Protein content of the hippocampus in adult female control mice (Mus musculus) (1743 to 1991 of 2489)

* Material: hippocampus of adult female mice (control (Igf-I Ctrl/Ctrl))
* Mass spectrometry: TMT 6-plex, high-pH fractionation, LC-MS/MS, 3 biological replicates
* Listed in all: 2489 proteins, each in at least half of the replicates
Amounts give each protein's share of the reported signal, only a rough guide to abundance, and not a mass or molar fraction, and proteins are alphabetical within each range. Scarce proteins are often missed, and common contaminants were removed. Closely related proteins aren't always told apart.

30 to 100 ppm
* Ache (Acetylcholinesterase)
* Adap1 (ArfGAP with dual PH domains 1)
* Adprs (ADP-ribosylhydrolase ARH3)
* Aldh1a1/Aldh1a7 (Aldehyde dehydrogenase 1A1)
* Apbb1 (Amyloid beta precursor protein binding family B member 1)
* Arhgap23 (Rho GTPase-activating protein 23)
* Arhgap32 (Rho GTPase-activating protein 32)
* Arhgap35 (Rho GTPase-activating protein 35)
* Arhgef9 (Rho guanine nucleotide exchange factor 9)
* Arl6 (ADP-ribosylation factor-like protein 6)
* Aspa (Aspartoacylase)
* Bcr (Breakpoint cluster region protein)
* Castor2 (Cytosolic arginine sensor for mTORC1 subunit 2)
* Cd82 (CD82 antigen)
* Cdv3 (Protein CDV3)
* Cirbp (Cold-inducible RNA-binding protein)
* Copg2 (Coatomer subunit gamma-2)
* Dmxl1 (DmX-like protein 1)
* Eci2 (Enoyl-CoA delta isomerase 2)
* Eif3l (Eukaryotic translation initiation factor 3 subunit L)
* Eif3m (Eukaryotic translation initiation factor 3 subunit M)
* Exoc4 (Exocyst complex component 4)
* Fam177a1 (Protein FAM177A1)
* Fkbp1b (Peptidyl-prolyl cis-trans isomerase FKBP1B)
* Fkbp8 (Peptidyl-prolyl cis-trans isomerase FKBP8)
* Fnbp1 (Formin-binding protein 1)
* Gabrb3 (Gamma-aminobutyric acid receptor subunit beta-3)
* Gatd1 (Glutamine amidotransferase-like class 1 domain-containing protein 1)
* Ggps1 (Geranylgeranyl pyrophosphate synthase)
* Gid8 (Glucose-induced degradation protein 8 homolog)
* Grb2 (Growth factor receptor-bound protein 2)
* Grk2/Grk3 (Beta-adrenergic receptor kinase 1)
* Gsk3a (Glycogen synthase kinase-3 alpha)
* Hmga1 (High mobility group protein HMG-I/HMG-Y)
* Hsbp1 (Heat shock factor-binding protein 1)
* Kiaa1549 (UPF0606 protein KIAA1549)
* Kiaa1671 (Uncharacterized protein KIAA1671)
* Lars1 (Leucine--tRNA ligase, cytoplasmic)
* Mlst8 (Target of rapamycin complex subunit LST8)
* Mtch1 (Mitochondrial carrier homolog 1)
* Naa11/Naa10 (N-alpha-acetyltransferase 11)
* Nmral1 (NmrA-like family domain-containing protein 1)
* Nqo1 (NAD(P)H dehydrogenase [quinone] 1)
* Pam (Peptidyl-glycine alpha-amidating monooxygenase)
* Plppr4 (Phospholipid phosphatase-related protein type 4)
* Prune1 (Exopolyphosphatase PRUNE1)
* Rpl15 (Large ribosomal subunit protein eL15)
* Rpl35a (Large ribosomal subunit protein eL33)
* Rragc/Rragd (Ras-related GTP-binding protein C)
* Rsu1 (Ras suppressor protein 1)
* Sdr39u1 (Epimerase family protein SDR39U1)
* Sfxn1 (Sideroflexin-1)
* Slc2a1 (Solute carrier family 2, facilitated glucose transporter member 1)
* Slc30a3 (Probable proton-coupled zinc antiporter SLC30A3)
* Slc39a10 (Zinc transporter ZIP10)
* Slc7a5 (Large neutral amino acids transporter small subunit 1)
* Smu1 (WD40 repeat-containing protein SMU1)
* Sorbs2 (Sorbin and SH3 domain-containing protein 2)
* Stoml2 (Stomatin-like protein 2, mitochondrial)
* Stub1 (E3 ubiquitin-protein ligase CHIP)
* Syap1 (Synapse-associated protein 1)
* Tpp1 (Tripeptidyl-peptidase 1)
* Tspan2 (Tetraspanin-2)
* Wasl (Actin nucleation-promoting factor WASL)
* Wdr82 (WD repeat-containing protein 82)
* Yrdc (Threonylcarbamoyl-AMP synthase)

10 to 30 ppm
* Acaa1a/Acaa1b (3-ketoacyl-CoA thiolase A, peroxisomal)
* Acap2 (Arf-GAP with coiled-coil, ANK repeat and PH domain-containing protein 2)
* Acy1 (Aminoacylase-1)
* Acyp2 (Acylphosphatase-2)
* Adcy5 (Adenylate cyclase type 5)
* Adgrl3 (Adhesion G protein-coupled receptor L3)
* Ahnak (AHNAK nucleoprotein)
* Aifm1 (Apoptosis-inducing factor 1, mitochondrial)
* Ap3s1 (AP-3 complex subunit sigma-1)
* Aplp2 (Amyloid beta precursor like protein 2)
* Apoa1 (Apolipoprotein A-I)
* Armc10 (Armadillo repeat-containing protein 10)
* Astn1 (Astrotactin-1)
* Atg3 (Ubiquitin-like-conjugating enzyme ATG3)
* Bag6 (Large proline-rich protein BAG6)
* Brsk1 (Serine/threonine-protein kinase BRSK1)
* Bub3 (Mitotic checkpoint protein BUB3)
* C1qb (Complement C1q subcomponent subunit B)
* Cacna1b (Voltage-dependent N-type calcium channel subunit alpha-1B)
* Camsap3 (Calmodulin-regulated spectrin-associated protein 3)
* Cat (Catalase)
* Cd34 (Hematopoietic progenitor cell antigen CD34)
* Cdh13 (Cadherin-13)
* Cep170b (Centrosomal protein of 170 kDa protein B)
* Chd1l (Chromodomain-helicase-DNA-binding protein 1-like)
* Chid1 (Chitinase domain-containing protein 1)
* Chmp1b2/Chmp1b1 (Charged multivesicular body protein 1B2)
* Cmpk2 (UMP-CMP kinase 2, mitochondrial)
* Cnn3 (Calponin-3)
* Cnnm2/Cnnm1 (Metal transporter CNNM2)
* Cnot9 (CCR4-NOT transcription complex subunit 9)
* Cntn3 (Contactin-3)
* Coasy (Bifunctional coenzyme A synthase)
* Coro2a (Coronin-2A)
* Cpeb2 (Cytoplasmic polyadenylation element-binding protein 2)
* Crtc1 (CREB-regulated transcription coactivator 1)
* Cryzl1 (Quinone oxidoreductase-like protein 1)
* Cul4b (Cullin-4B)
* Cyth3 (Cytohesin-3)
* Dap3 (Small ribosomal subunit protein mS29)
* Ddhd2 (Triacylglycerol hydrolase DDHD2)
* Dip2a (Disco-interacting protein 2 homolog A)
* Dkk3 (Dickkopf-related protein 3)
* Dlgap2 (Disks large-associated protein 2)
* Dnaja4 (DnaJ homolog subfamily A member 4)
* Dpp9 (Dipeptidyl peptidase 9)
* Eif1ax/Eif1a (Eukaryotic translation initiation factor 1A, X-chromosomal)
* Eif2s2 (Eukaryotic translation initiation factor 2 subunit 2)
* Eif4g2 (Eukaryotic translation initiation factor 4 gamma 2)
* Elac1 (Zinc phosphodiesterase ELAC protein 1)
* Evi5l (Ecotropic viral integration site 5 like)
* Ewsr1 (RNA-binding protein EWS)
* Exoc1 (Exocyst complex component 1)
* Exoc6b (Exocyst complex component 6B)
* Fam162a (Protein FAM162A)
* Fbxo22 (F-box only protein 22)
* Fkbp3 (Peptidyl-prolyl cis-trans isomerase FKBP3)
* Fkbp5 (Peptidyl-prolyl cis-trans isomerase FKBP5)
* Fn3krp (Ketosamine-3-kinase)
* Fxr1 (RNA-binding protein FXR1)
* Gabbr1 (Gamma-aminobutyric acid type B receptor subunit 1)
* Gabrg2 (Gamma-aminobutyric acid receptor subunit gamma-2)
* Galk1 (Galactokinase)
* Gdap1l1 (Ganglioside-induced differentiation-associated protein 1-like 1)
* Gga3 (ADP-ribosylation factor-binding protein GGA3)
* Gldc (Glycine dehydrogenase (decarboxylating), mitochondrial)
* Gng4 (Guanine nucleotide-binding protein G(I)/G(S)/G(O) subunit gamma-4)
* Gpx1 (Glutathione peroxidase 1)
* Grcc10 (Protein C10)
* Hdac2 (Histone deacetylase 2)
* Hnrnpf (Heterogeneous nuclear ribonucleoprotein F)
* Hpx (Hemopexin)
* Ica1/Ica1l (Islet cell autoantigen 1)
* Ide (Insulin-degrading enzyme)
* Impact (Protein IMPACT)
* Kpna1 (Importin subunit alpha-5)
* Kpna4 (Importin subunit alpha-3)
* Lamb2 (Laminin subunit beta-2)
* Lgi3 (Leucine-rich repeat LGI family member 3)
* Lingo1 (Leucine-rich repeat and immunoglobulin-like domain-containing nogo receptor-interacting protein 1)
* Lrrc59 (Leucine-rich repeat-containing protein 59)
* Lsm3 (U6 snRNA-associated Sm-like protein LSm3)
* Map7 (Ensconsin)
* Mcee (Methylmalonyl-CoA epimerase, mitochondrial)
* Mdp1 (Magnesium-dependent phosphatase 1)
* Metap2 (Methionine aminopeptidase 2)
* Mettl26 (Methyltransferase-like 26)
* Micu3 (Calcium uptake protein 3, mitochondrial)
* Mlf2 (Myeloid leukemia factor 2)
* Myh14 (Myosin-14)
* Myo18a (Unconventional myosin-XVIIIa)
* Myo6 (Unconventional myosin-VI)
* Ndufaf2 (NADH dehydrogenase [ubiquinone] 1 alpha subcomplex assembly factor 2)
* Necab2 (N-terminal EF-hand calcium-binding protein 2)
* Nedd8 (Ubiquitin-like protein NEDD8)
* Nf1 (Neurofibromin)
* Nit2 (Omega-amidase NIT2)
* Nmt1 (Glycylpeptide N-tetradecanoyltransferase 1)
* Nt5c2 (Cytosolic purine 5'-nucleotidase)
* Nucks1 (Nuclear ubiquitous casein and cyclin-dependent kinase substrate 1)
* Nudt16l1 (Tudor-interacting repair regulator protein)
* Nup98 (Nuclear pore complex protein Nup98-Nup96)
* Palm3 (Paralemmin-3)
* Pcbd1 (Pterin-4-alpha-carbinolamine dehydratase)
* Pfas (Phosphoribosylformylglycinamidine synthase)
* Phactr1 (Phosphatase and actin regulator 1)
* Pir (Pirin)
* Plcd1 (1-phosphatidylinositol 4,5-bisphosphate phosphodiesterase delta-1)
* Plch2 (1-phosphatidylinositol 4,5-bisphosphate phosphodiesterase eta-2)
* Pmm1 (Phosphomannomutase 1)
* Pnp (Purine nucleoside phosphorylase)
* Poldip2 (Polymerase delta-interacting protein 2)
* Ppfia2 (Liprin-alpha-2)
* Ppp1r21 (Protein phosphatase 1 regulatory subunit 21)
* Prmt8 (Protein arginine N-methyltransferase 8)
* Prpf8 (Pre-mRNA-processing-splicing factor 8)
* Prrc2a (Protein PRRC2A)
* Psmc1 (26S proteasome regulatory subunit 4)
* Psph (Phosphoserine phosphatase)
* Pycr2/Pycr1 (Pyrroline-5-carboxylate reductase 2)
* Q8C3W1 (Uncharacterized protein C1orf198 homolog)
* Q91V76 (Ester hydrolase C11orf54 homolog)
* Qki (KH domain-containing RNA-binding protein QKI)
* Rab39b (Ras-related protein Rab-39B)
* Rab4a (Ras-related protein Rab-4A)
* Rabgap1 (Rab GTPase-activating protein 1)
* Rasa3 (Ras GTPase-activating protein 3)
* Ric8a (Chaperone Ric-8A)
* Rnf214 (RING finger protein 214)
* Rnmt (mRNA cap guanine-N(7) methyltransferase)
* Rp2 (Protein XRP2)
* Rpl23a (Large ribosomal subunit protein uL23)
* Rpl26 (Large ribosomal subunit protein uL24)
* Rps5 (Small ribosomal subunit protein uS7)
* Rps9 (Small ribosomal subunit protein uS4)
* Sap18 (Histone deacetylase complex subunit SAP18)
* Sbf1 (Myotubularin-related protein 5)
* Scamp4 (Secretory carrier-associated membrane protein 4)
* Scrn3 (Secernin-3)
* Setd7 (Histone-lysine N-methyltransferase SETD7)
* Sf3a3 (Splicing factor 3A subunit 3)
* Sf3b2 (Splicing factor 3B subunit 2)
* Sgtb (Small glutamine-rich tetratricopeptide repeat-containing protein beta)
* Sh3glb1 (Endophilin-B1)
* Slc14a1 (Urea transporter 1)
* Slc16a1 (Monocarboxylate transporter 1)
* Slc9a1 (Sodium/hydrogen exchanger 1)
* Slk (STE20-like serine/threonine-protein kinase)
* Smap2 (Stromal membrane-associated protein 2)
* Smdt1 (Essential MCU regulator, mitochondrial)
* Spag9 (C-Jun-amino-terminal kinase-interacting protein 4)
* Sparcl1 (SPARC-like protein 1)
* Srgap2 (SLIT-ROBO Rho GTPase-activating protein 2)
* Srrt (Serrate RNA effector molecule homolog)
* Srsf5 (Serine/arginine-rich splicing factor 5)
* Ssrp1 (FACT complex subunit SSRP1)
* Strn (Striatin)
* Strn3 (Striatin-3)
* Stxbp6 (Syntaxin-binding protein 6)
* Syncrip (Heterogeneous nuclear ribonucleoprotein Q)
* Tagln (Transgelin)
* Thrap3 (Thyroid hormone receptor-associated protein 3)
* Timm8a1/Timm8a2 (Mitochondrial import inner membrane translocase subunit Tim8 A)
* Tmem11 (Transmembrane protein 11, mitochondrial)
* Tmem63b (Mechanosensitive cation channel TMEM63B)
* Tnks1bp1 (182 kDa tankyrase-1-binding protein)
* Tom1 (Target of Myb1 membrane trafficking protein)
* Trappc14 (Trafficking protein particle complex subunit 14)
* Trappc6b (Trafficking protein particle complex subunit 6B)
* Trappc8 (Trafficking protein particle complex 8)
* Trnt1 (CCA tRNA nucleotidyltransferase 1, mitochondrial)
* Uba3 (NEDD8-activating enzyme E1 catalytic subunit)
* Ubap2l (Ubiquitin-associated protein 2-like)
* Ube4a (Ubiquitin conjugation factor E4 A)
* Usp24 (Ubiquitin carboxyl-terminal hydrolase 24)
* Vamp7 (Vesicle-associated membrane protein 7)
* Vapb (Vesicle-associated membrane protein-associated protein B)
* Vps13a (Intermembrane lipid transfer protein VPS13A)
* Wdr13 (WD repeat-containing protein 13)
* Wdr26 (WD repeat-containing protein 26)
* Wdr54 (WD repeat-containing protein 54)
* Wwp1/Itch/Wwp2 (NEDD4-like E3 ubiquitin-protein ligase WWP1)
* Ykt6 (Synaptobrevin homolog YKT6)